# Tc00.1047053503991.20 (Aminopeptidase P1, putative), Trypanosoma cruzi

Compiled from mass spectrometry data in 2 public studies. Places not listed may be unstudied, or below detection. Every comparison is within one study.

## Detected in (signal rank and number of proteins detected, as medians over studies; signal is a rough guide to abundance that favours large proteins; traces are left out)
epimastigotes: rank 870 of 7500 (1 study)
cultured cells: rank 980 of 1900 (1 study)
trypomastigotes: rank 1300 of 3400 (1 study)
amastigotes: rank 2400 of 4700 (1 study)